## Proteins co-purifying with GFP-tagged Loquacious from dengue virus 2-infected Aedes aegypti Aag2 cells

Loquacious (Loqs) is a double-stranded RNA-binding protein that partners with Dicer enzymes in the mosquito RNA interference pathway, usually regarded as antiviral. This study instead found it to be a proviral factor for dengue virus, acting independently of RNA interference, and proposed that the virus recruits it to help replicate viral RNA. Aag2 mosquito cells stably expressing GFP-tagged Loqs-PA were infected with dengue virus 2 for 96 hours. Lysates were then captured on anti-GFP beads or on blocked control beads, and the bound proteins were compared.

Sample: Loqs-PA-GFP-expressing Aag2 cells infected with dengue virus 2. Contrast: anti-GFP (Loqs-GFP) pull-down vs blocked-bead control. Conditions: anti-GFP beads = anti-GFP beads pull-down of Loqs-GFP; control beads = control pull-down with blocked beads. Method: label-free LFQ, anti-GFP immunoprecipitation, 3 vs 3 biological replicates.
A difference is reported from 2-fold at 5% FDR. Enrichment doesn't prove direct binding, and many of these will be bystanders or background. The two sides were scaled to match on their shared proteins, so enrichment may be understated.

Of 1253 proteins tested, 444 were enriched.

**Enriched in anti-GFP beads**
Symbol	Protein	Factor	q
AAEL004859	ATP-dependent RNA helicase	1100×	1e-10
AAEL012243	unspecified product	990×	3e-11
AAEL003670	myelinprotein expression factor	970×	8e-11
AAEL008741	importin (ran-binding protein)	590×	5e-08
AAEL006794	dicer-2	510×	6e-10
AAEL017116	unspecified product	490×	3e-11
AAEL012964	unspecified product	450×	2e-11
AAEL022113	unspecified product	310×	8e-09
AAEL002879	heterogeneous nuclear ribonucleoprotein r	270×	5e-10
AAEL012500	Ubiquitin-protein ligase	260×	2e-07
AAEL012437	unspecified product	240×	2e-07
AAEL007698		230×	2e-10
AAEL006876	igf2 mRNA binding protein, putative	220×	9e-11
AAEL006048	interleukin enhancer binding factor	190×	9e-10
AAEL019648	unspecified product	180×	3e-10
AAEL025123	unspecified product	160×	3e-08
AAEL004699	unspecified product	150×	3e-11
AAEL008687	loquacious	110×	0.0003
AAEL004984	cullin-associated NEDD8-dissociated protein 1	110×	3e-10
AAEL000750	PAP-associated domain-containing protein	100×	2e-09
AAEL001350	unspecified product	99×	2e-08
AAEL006472	rabconnectin	88×	1e-08
AAEL006751	unspecified product	84×	6e-10
AAEL018313	unspecified product	76×	2e-09
AAEL027560	unspecified product	70×	3e-09
AAEL002083	DEAD box ATP-dependent RNA helicase	68×	3e-06
AAEL004017	DNA polymerase v	65×	4e-09
AAEL005277	unspecified product	65×	1e-08
AAEL002488	DEAD box ATP-dependent RNA helicase	56×	4e-08
AAEL004317	unspecified product	53×	2e-10
AAEL009422	unspecified product	51×	6e-10
AAEL009636	unspecified product	47×	3e-06
AAEL003336	RNA-splicing ligase RtcB homolog	43×	2e-07
AAEL011817	nonsense-mediated mRNA decay protein 1 (rent1)	38×	2e-05
AAEL021950	unspecified product	38×	2e-08
AAEL010698	importin beta-4	36×	1e-06
AAEL013982	RNA binding motif protein 4,lark	36×	8e-10
AAEL027050	Putative 52k active chromatin boundary protein	34×	5e-09
AAEL010716	preprotein translocase secy subunit (sec61)	33×	2e-07
AAEL018219	unspecified product	32×	4e-09
AAEL008738	DEAD box ATP-dependent RNA helicase	32×	1e-08
AAEL024235	unspecified product	27×	3e-08
AAEL000159	nipsnap	25×	5e-09
AAEL000118	Cleavage and polyadenylation specificity factor subunit 2	24×	1e-07
AAEL004469	adaptin, alpha/gamma/epsilon	22×	2e-07
AAEL010318	Polyadenylate-binding protein	21×	1e-08
AAEL010159	importin beta-3	20×	3e-08
AAEL011180	unspecified product	19×	3e-09
AAEL001352	scaffold attachment factor b	19×	2e-09
AAEL011055	chaperone protein DNAj	19×	3e-07
AAEL014212	androgen induced inhibitor of proliferation (as3) / pds5	18×	3e-07
AAEL002178	unspecified product	18×	1e-06
AAEL027249	unspecified product	17×	9e-07
AAEL009070	unspecified product	16×	3e-07
AAEL005515	heterogeneous nuclear ribonucleoprotein	16×	5e-08
AAEL017030	unspecified product	16×	0.0004
AAEL023907	unspecified product	16×	3e-06
AAEL008658	leucine-rich immune protein (TM)	15×	4e-09
AAEL002988	FoP_duplication domain-containing protein	15×	1e-05
AAEL001769	DEAD box ATP-dependent RNA helicase	14×	2e-07
AAEL009224	unspecified product	14×	2e-07
AAEL027692	unspecified product	14×	3e-08
AAEL009068	dynamin	14×	6e-06
AAEL004472	unspecified product	13×	1e-08
AAEL013869	RNA-binding protein	12×	1e-07
AAEL025578	unspecified product	12×	5e-06
AAEL006473	arginine/serine-rich splicing factor	12×	2e-08
AAEL023265	unspecified product	12×	5e-05
AAEL009100	mitochondrial oxodicarboxylate carrier	12×	6e-08
AAEL002437	symplekin	11×	0.0008
AAEL001397	ribonuclease	11×	6e-05
AAEL006808	unspecified product	11×	4e-05
AAEL001232	tubulointerstitial nephritis antigen	11×	2e-06
AAEL010787	DEAD box ATP-dependent RNA helicase	11×	2e-08
AAEL006311	nucleoporin, putative	11×	2e-05
AAEL013275	importin beta-1	11×	1e-07
AAEL004419	ATP-dependent RNA helicase	11×	1e-06
AAEL010004	unspecified product	10×	6e-07
AAEL009607	Protein lingerer	10×	8e-06
AAEL018664	cytochrome c oxidase subunit II	10×	2e-06
AAEL017385	unspecified product	9.8×	3e-07
AAEL019778	unspecified product	9.1×	3e-07
AAEL012171	RNA recognition motif protein split ends	8.6×	3e-07
AAEL004589	small calcium-binding mitochondrial carrier, putative	8.4×	2e-05
AAEL001238		8.3×	0.0003
AAEL019777	unspecified product	8.2×	2e-07
AAEL011870		8.2×	4e-06
AAEL000004	glycosyltransferase	8×	1e-06
AAEL006050	nuclear RNA export factor 2 (NXF2), putative	8×	2e-06
AAEL019529	unspecified product	7.9×	3e-06
AAEL007805	LsmAD domain-containing protein	7.8×	7e-07
AAEL008103	40S ribosomal protein S8	7.7×	3e-08
AAEL008257	heterogeneous nuclear ribonucleoprotein 27c	7.7×	4e-06
AAEL004546	coatomer beta subunit	7.7×	1e-06
AAEL021641	unspecified product	7.7×	1e-06
AAEL005214	unspecified product	7.5×	2e-07
AAEL008100	unspecified product	7.5×	3e-06
AAEL019833	unspecified product	7.4×	4e-07
AAEL004743	multidrug resistance protein 2 (ATP-binding cassette protein c)	7×	0.002
AAEL003106	Clathrin coat associated protein ap-50	6.9×	9e-05
AAEL013888	unspecified product	6.5×	8e-06
AAEL005500	unspecified product	6.3×	9e-07
AAEL005911	mitochondrial carrier protein	6.1×	2e-06
AAEL005411	equilibrative nucleoside transporter	5.9×	2e-06
AAEL012987	unspecified product	5.9×	5e-05
AAEL022867	unspecified product	5.9×	8e-06
AAEL002372	40S ribosomal protein S11	5.8×	3e-08
AAEL017395	unspecified product	5.8×	3e-07
AAEL007725	reticulocalbin	5.6×	2e-06
AAEL024070	Putative small nuclear ribonucleoprotein snrnp smf	5.6×	2e-07
AAEL008714	unspecified product	5.6×	1e-05
AAEL026243	unspecified product	5.5×	9e-06
AAEL026069	unspecified product	5.5×	1e-05
AAEL019748	unspecified product	5.3×	8e-07
AAEL006915	unspecified product	5.1×	5e-06
AAEL002377	Small nuclear ribonucleoprotein-associated protein	5.1×	2e-05
AAEL004653	elongation factor SIII p15 subunit, putative	5×	7e-05
AAEL010467	heterogeneous nuclear ribonucleoprotein	4.9×	5e-07
AAEL009810	sideroflexin 1,2,3	4.9×	0.0003
AAEL003664	lupus la ribonucleoprotein	4.9×	4e-06
AAEL016986	unspecified product	4.8×	2e-05
AAEL005052	Tubulin beta chain	4.8×	7e-06
AAEL011382	116 kda U5 small nuclear ribonucleoprotein component	4.6×	1e-05
AAEL014931	sarm1	4.6×	5e-06
AAEL010227	dolichol-phosphate mannosyltransferase	4.5×	2e-05
AAEL012690	3-5 exonuclease	4.5×	5e-05
AAEL019728	suppressor of cytokine signaling	4.5×	4e-06
AAEL005817	60S ribosomal protein L26	4.4×	6e-07
AAEL008806	testis development protein prtd	4.4×	4e-05
AAEL006734	cytochrome oxidase biogenesis protein (oxa1 mitochondrial)	4.2×	5e-06
AAEL006362	mitochondrial solute carrier	4.2×	6e-06
AAEL008740	synaptic glycoprotein sc2	4.2×	4e-06
AAEL006514	sodium-dependent phosphate transporter	4.2×	3e-05
AAEL023741	Cell division control protein	4.1×	0.0002
AAEL009959	pre-mRNA splicing factor prp8	4.1×	3e-06
RpS14	Small ribosomal subunit protein uS11	4.1×	7e-07
AAEL027088	unspecified product	4.1×	5e-06
AAEL011587	60S ribosomal protein L27, putative	4×	4e-06
AAEL015199	WD-repeat protein	4×	3e-06
AAEL017543	unspecified product	4×	6e-05
AAEL005991	tricarboxylate transport protein	4×	4e-06
AAEL017508	unspecified product	4×	3e-05
AAEL010168	40S ribosomal protein S2	4×	1e-06
AAEL014589	reticulocalbin	3.9×	6e-05
AAEL007845		3.9×	5e-06
AAEL007431	unspecified product	3.9×	2e-05
AAEL001245	heterogeneous nuclear ribonucleoprotein	3.9×	9e-06
AAEL002848	tubulin beta chain	3.8×	5e-06
AAEL010223	phosphatidylserine decarboxylase	3.8×	5e-05
AAEL008938	unspecified product	3.7×	9e-06
AAEL012010	Conserved insect protein	3.6×	2e-05
AAEL011187		3.5×	4e-06
AAEL022693	unspecified product	3.4×	4e-05
AAEL025078	unspecified product	3.4×	0.0004
AAEL004338	pyruvate dehydrogenase	3.3×	1e-05
AAEL011478	cytoplasmic dynein light chain	3.3×	9e-05
AAEL001852	unspecified product	3.3×	8e-06
AAEL009914	small nuclear ribonucleoprotein sm d2	3.3×	5e-05
AAEL009883	26S protease (S4) regulatory subunit, putative	3.3×	4e-06
RpL17	Large ribosomal subunit protein uL22	3.2×	6e-06
AAEL001329	mitochondrial carrier protein	3.2×	5e-05
AAEL002851	Tubulin beta chain	3.2×	3e-06
AAEL023716	unspecified product	3.1×	3e-05
AAEL025362	60S ribosomal protein L10	3.1×	2e-06
AAEL007699	60S ribosomal protein L9	3.1×	6e-06
AAEL027034	unspecified product	3.1×	9e-06
AAEL003942	60S ribosomal protein L44 L41, putative	3.1×	6e-06
AAEL001759	40S ribosomal protein S9	3.1×	2e-06
AAEL000084	elongin b	3.1×	2e-05
AAEL005165	chaperone protein DNAj	3×	5e-05
AAEL012914	unspecified product	3×	5e-05
AAEL012656	U2 small nuclear ribonucleoprotein a	2.9×	0.0002
AAEL013320	translocon-associated protein, delta subunit	2.9×	2e-05
AAEL010464	glutamate dehydrogenase	2.9×	3e-05
AAEL011233	SM protein G, putative	2.9×	5e-05
RpL18	Large ribosomal subunit protein eL18	2.9×	2e-05
AAEL000730	E3 ubiquitin protein ligase	2.9×	0.0002
AAEL002761	tropomyosin invertebrate	2.8×	0.001
AAEL019751	unspecified product	2.8×	0.0002
AAEL006642	Tubulin alpha chain	2.8×	8e-06
AAEL001009	dab2-interacting protein	2.8×	2e-05
AAEL011433	small nuclear ribonucleoprotein sm d3	2.8×	0.0003
AAEL027434	unspecified product	2.8×	0.0001
AAEL020749	60S ribosomal protein L15/L27	2.8×	2e-05
AAEL008942	unspecified product	2.7×	3e-05
AAEL019935	unspecified product	2.7×	0.0005
AAEL006582	calcium-transporting ATPase sarcoplasmic/endoplasmic reticulum type	2.7×	2e-05
AAEL019688	unspecified product	2.7×	0.0006
AAEL002416	short-chain dehydrogenase	2.7×	5e-05
AAEL012944	60S ribosomal protein L11	2.7×	2e-05
AAEL008672	ABC transporter	2.7×	0.0002
AAEL019455	unspecified product	2.7×	0.0006
AAEL009414	NADH-ubiquinone oxidoreductase 39 kda subunit	2.7×	0.0003
AAEL007823		2.6×	8e-05
AAEL005722	60S ribosomal protein L7a	2.6×	6e-06
AAEL003514	centromere/microtubule binding protein cbf5	2.6×	0.0005
AAEL002412	monocarboxylate transporter	2.6×	0.0002
AAEL009510	glucosamine-fructose-6-phosphate aminotransferase	2.6×	0.0002
AAEL012585	60S ribosomal protein L7	2.6×	4e-05
AAEL004404	HIG1 domain family member 2A, putative	2.6×	0.0002
AAEL010755	unspecified product	2.5×	0.0001
AAEL023176	unspecified product	2.5×	2e-05
AAEL003658	laminin beta-2 chain	2.5×	0.0008
AAEL008329	60S ribosomal protein L24	2.5×	2e-05
AAEL025553	unspecified product	2.5×	2e-05
AAEL001623	proteasome activator subunit REG	2.5×	0.0003
RpS6	Small ribosomal subunit protein eS6	2.5×	3e-05
AAEL024434	60S ribosomal protein L13a	2.5×	2e-05
AAEL013952	prohibitin	2.5×	5e-05
AAEL017003	Clip-domain serine protease, family B	2.4×	0.0005
AAEL021422	60S ribosomal protein L18a	2.4×	5e-05
AAEL024536	Ribosomal protein L19	2.4×	8e-05
AAEL000987	60S ribosomal protein L8	2.4×	2e-05
AAEL023654	unspecified product	2.4×	0.0001
AAEL003396	60S ribosomal protein L32	2.4×	2e-05
AAEL013069	guanine nucleotide-binding protein subunit beta-like protein	2.4×	5e-05
AAEL005097	cold induced protein (BnC24A), putative	2.4×	6e-05
AAEL013233		2.3×	0.0003
AAEL023983	40S ribosomal protein S4	2.3×	2e-05
AAEL007842	unspecified product	2.3×	0.005
AAEL010248	fibrillarin	2.3×	8e-05
AAEL010387	pre-mRNA splicing factor	2.3×	0.0001
RpL5	Large ribosomal subunit protein uL18	2.2×	0.0001
AAEL006829	microsomal glutathione s-transferase	2.2×	0.003
AAEL017516	unspecified product	2.2×	0.0001
AAEL009662	unspecified product	2.2×	0.0002
AAEL007715	60S ribosomal protein L21	2.2×	0.0003
AAEL011745	trisn small nuclear ribonucleoprotein, putative	2.2×	0.0002
AAEL012851	WD-repeat protein	2.2×	0.002
AAEL008431	kinase anchor protein	2.2×	0.002
AAEL024184	unspecified product	2.1×	0.0006
AAEL004455	unspecified product	2.1×	0.001
AAEL014583	60S acidic ribosomal protein P2	2.1×	0.0004
AAEL018120	Ribosomal protein S6 kinase	2.1×	0.001
AAEL008921	myosin regulatory light chain 2 smooth muscle	2.1×	0.0005
AAEL020311	unspecified product	2.1×	0.0004
AAEL003352	60S ribosomal protein l7ae	2.1×	0.003
AAEL003173	forkhead protein/ forkhead protein domain	2.1×	0.005
AAEL004741	aquaporin transporter	2.1×	0.004
AAEL008719	Sm protein G, putative	2.1×	0.002
AAEL004989	RNA-binding protein	2×	0.003
AAEL002543	unspecified product	2×	0.002
AAEL007469	mitotic checkpoint protein bub3	2×	0.0007
AAEL022104	Ribosomal protein L3	2×	0.0001
AAEL007820	unspecified product	2×	0.007
AAEL028182	unspecified product	2×	0.002
AAEL009994	60S ribosomal protein L4	2×	6e-05

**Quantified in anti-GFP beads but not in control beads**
Gene name	Protein name	Replicates detected
AAEL011753	unspecified product	3/3
AAEL020820	unspecified product	3/3
AAEL009614	seven in absentia, putative	3/3
AAEL006741	unspecified product	3/3
AAEL027527	unspecified product	3/3
AAEL008171	double-stranded RNA-binding protein zn72d	3/3
AAEL021877	unspecified product	3/3
AAEL020638	unspecified product	3/3
AAEL011150	sex-lethal	3/3
AAEL013721	RNA binding protein, putative	3/3
AAEL013098	coatomer	3/3
AAEL005947	G-rich sequence factor-1, putative	3/3
AAEL003923	unspecified product	3/3
AAEL006187	translational activator gcn1	3/3
AAEL021548	unspecified product	3/3
AAEL024841	unspecified product	3/3
AAEL019420	unspecified product	3/3
AAEL012410	eukaryotic translation initiation factor 2C	3/3
AAEL010254	unspecified product	3/3
AAEL007521	importin beta-2	3/3
AAEL013534	tgf-beta resistance-associated protein trag	3/3
AAEL024736	unspecified product	3/3
AAEL024720	unspecified product	3/3
AAEL001518	zinc finger protein	3/3
MED23	Mediator of RNA polymerase II transcription subunit 23	3/3
AAEL024655	unspecified product	3/3
AAEL005358	unspecified product	3/3
AAEL011603	DNA topoisomerase	3/3
AAEL012843	Tubulin gamma chain	3/3
AAEL009887	WD-repeat protein	3/3
AAEL010896	WD-repeat protein	3/3
AAEL019518	unspecified product	3/3
AAEL001484	chromosome region maintenance protein 1/exportin	3/3
AAEL007904	cleavage and polyadenylation specificity factor	3/3
AAEL020132	unspecified product	3/3
AAEL012079	unspecified product	3/3
AAEL002714	kinesin-like protein KIF23 (mitotic kinesin-like protein 1)	3/3
AAEL014002	unspecified product	3/3
AAEL009512	glycosylphosphatidylinositol anchor attachment protein, putative	3/3
AAEL001647	unspecified product	3/3
AAEL005526	unspecified product	3/3
AAEL013188		3/3
AAEL013723	polypyrimidine tract binding protein	3/3
AAEL005355	small nuclear ribonucleoprotein sm	3/3
AAEL006929	cullin	3/3
AAEL013818	spliceosome associated protein	3/3
AAEL008382	unspecified product	3/3
AAEL008419	unspecified product	3/3
AAEL008557	unspecified product	3/3
AAEL004523	preprotein translocase secy subunit (sec61)	3/3
AAEL000194	phosphatidylinositol 4-kinase	3/3
AAEL009686	Red protein (ik factor) (cytokine ik)	3/3
AAEL026096	unspecified product	3/3
AAEL008377	Rod_C domain-containing protein	3/3
AAEL006491	peroxisomal targeting signal 2 receptor	3/3
AAEL006416	glycine rich RNA binding protein, putative	3/3
AAEL006725	U2 small nuclear ribonucleoprotein, putative	3/3
AAEL011650	coatomer, gamma-subunit, putative	3/3
AAEL014847	Innexin	3/3
AAEL014534	unspecified product	3/3
AAEL024500	unspecified product	3/3
AAEL006748	ss-DNA binding protein 12RNP2 precursor, putative	3/3
AAEL000385	developmentally regulated RNA-binding protein	3/3
AAEL006525	kelch repeat protein	3/3
AAEL019816	unspecified product	3/3
AAEL005061		3/3
AAEL004441	importin 9 (imp9) (ran-binding protein 9)	3/3
AAEL002523	mitochondrial inner membrane protein translocase, 9kD-subunit, putative	3/3
AAEL022990	unspecified product	3/3
AAEL004694	munc13-4	3/3
AAEL003861	bmp-induced factor	3/3
AAEL012168	zinc finger protein	3/3
AAEL012134	pur-alpha	3/3
AAEL002407	DNA repair protein xp-e	3/3
AAEL012325	unspecified product	3/3
AAEL003554	leucine rich repeat protein	3/3
AAEL005311	unspecified product	3/3
AAEL006879	folate carrier protein	3/3
AAEL008507	srpk	3/3
AAEL007512	ATP-dependent RNA and DNA helicase	3/3
AAEL020196	unspecified product	3/3
AAEL002272	splicing factor yt521-b	3/3
AAEL001946	four and a half lim domains	3/3
AAEL000922	polyribonucleotide nucleotidyltransferase	3/3
AAEL009678	golgi-specific brefeldin a-resistance factor	3/3
AAEL008928	inward-rectifying potassium channel	3/3
AAEL019444	unspecified product	3/3
AAEL021986	unspecified product	3/3
AAEL007826	cgmp-dependent protein kinase	3/3
AAEL009878	VIR_N domain-containing protein	3/3
AAEL010432	exocyst complex-subunit protein, 84kD-subunit, putative	3/3
AAEL024838	unspecified product	3/3
AAEL005403	unspecified product	3/3
AAEL001716	THO complex subunit 2 (Tho2)	3/3
AAEL026811	unspecified product	3/3
AAEL005528	unspecified product	3/3
AAEL007565	leucine rich protein, putative	3/3
AAEL019817	unspecified product	3/3
AAEL019896	unspecified product	3/3
AAEL019582	unspecified product	3/3
AAEL025379	unspecified product	3/3
AAEL022819	unspecified product	3/3
AAEL018231	unspecified product	3/3
AAEL009272	KTI12 protein, putative	3/3
AAEL026633	unspecified product	3/3
AAEL010939	group ii plp decarboxylase	3/3
AAEL023096	unspecified product	3/3
AAEL005213	Putative amino acid transporter	3/3
AAEL003736		3/3
AAEL006022	myotubularin	3/3
AAEL004117	ATP-dependent RNA helicase	3/3
AAEL000435	THO complex, putative	3/3
AAEL011637	fms interacting protein	3/3
AAEL007329	unspecified product	3/3
AAEL021736	Enhancer of rudimentary homolog	3/3
AAEL003535	unspecified product	3/3
AAEL014183	unspecified product	3/3
AAEL011074	dedicator of cytokinesis protein 2	3/3
AAEL003743	vacuolar proton ATPases	3/3
AAEL010588	striatin, putative	3/3
AAEL003990	myeloid leukemia factor,	3/3
AAEL008331	unspecified product	3/3
AAEL009392	chromosome region maintenance protein 5/exportin	3/3
AAEL006409	sialin, sodium/sialic acid cotransporter, putative	3/3
AAEL026939	unspecified product	3/3
AAEL007441	translocon-associated protein, gamma subunit	3/3
AAEL010342	racGTPase-activating protein	3/3
AAEL005527	Probable exonuclease mut-7 homolog (EC 3.1.-.-)(Exonuclease 3-5 domain-containing protein 3 homolog)	3/3
AAEL005719	cleavage stimulation factor	3/3
AAEL003748	cytochrome P450	3/3
AAEL006002	unspecified product	3/3
AAEL007353	cullin	3/3
AAEL012489	unspecified product	3/3
AAEL003955	unspecified product	3/3
AAEL005390	importin	3/3
AAEL013227		3/3
AAEL007547	chloride channel protein	3/3
AAEL005909	splicing factor SC35, putative	3/3
AAEL005678	UDP-galactose transporter	3/3
AAEL027935	unspecified product	3/3
AAEL003953	map/microtubule affinity-regulating kinase 2,4	3/3
AAEL014003	unspecified product	3/3
AAEL012611	unspecified product	3/3
AAEL014295	unspecified product	3/3
AAEL008375	unspecified product	3/3
AAEL015393	unspecified product	3/3
AAEL008164	unspecified product	3/3
AAEL005084	tubulin beta chain	3/3
AAEL010312	unspecified product	3/3
AAEL023511	unspecified product	3/3
AAEL007945	Eukaryotic translation initiation factor 3 subunit H	3/3
AAEL001007	unspecified product	3/3
AAEL019930	unspecified product	3/3
AAEL006564	mitochondrial RNA splicing protein	3/3
AAEL004563	26S protease regulatory subunit S10b	3/3
AAEL022213	26S proteasome non-ATPase regulatory subunit	3/3
AAEL004799	unspecified product	3/3
AAEL008565	Metalloprotease m41 ftsh	3/3
AAEL012034	alpha-1,3-mannosyltransferase	3/3
AAEL006262	mitochondrial carrier protein	3/3
AAEL005736	unspecified product	3/3
AAEL005433	unspecified product	3/3
AAEL019857	unspecified product	3/3
AAEL027510	unspecified product	3/3
AAEL012943	26S protease regulatory subunit	3/3
AAEL006688	Splicing factor 3B subunit 5	3/3
AAEL019826	unspecified product	3/3
AAEL011111	unspecified product	3/3
AAEL008463	DEAD box ATP-dependent RNA helicase	3/3
AAEL026535	unspecified product	3/3
AAEL009574	elongase, putative	3/3
AAEL010007	unspecified product	3/3
AAEL006239	glycerol kinase	3/3
AAEL012265	transcription initiation factor RRN3	3/3
AAEL002312	unspecified product	3/3
AAEL018286	unspecified product	3/3
AAEL021323	unspecified product	3/3
AAEL004774	unspecified product	3/3
AAEL027779	unspecified product	3/3
AAEL006185	exocyst componenet sec8	3/3
AAEL002804	oligosaccharyl transferase	3/3
AAEL012989	Nuclear pore complex protein Nup85	3/3
AAEL003949	unspecified product	3/3
AAEL005851	exosome complex exonuclease rrp42 (ribosomal RNA processing protein 42)	3/3
AAEL002345	unspecified product	3/3
AAEL000332	Mitochondrial inner membrane protease ATP23	3/3
AAEL012793	unspecified product	3/3
AAEL008096	mitochondrial ornithine transporter	3/3
AAEL001124	unspecified product	3/3
AAEL019447	unspecified product	3/3
AAEL027384	unspecified product	3/3
AAEL012616	NADP transhydrogenase	3/3
AAEL004397	unspecified product	3/3
AAEL010359	ATP-dependent transporter	3/3
AAEL004482	unspecified product	3/3
AAEL002508	26S protease regulatory subunit 6a	3/3
AAEL009364		3/3

Loquacious itself is strongly enriched, along with Dicer-2, the double-stranded RNA-binding protein Zn72D, an interleukin enhancer-binding factor, hnRNP R, an IGF2 mRNA-binding protein and several DEAD-box helicases. Together these point to an RNA-centred interaction network. No nuclease treatment is described, so some partners may be held to the bait through shared RNA, and many enriched mosquito proteins carry no functional annotation.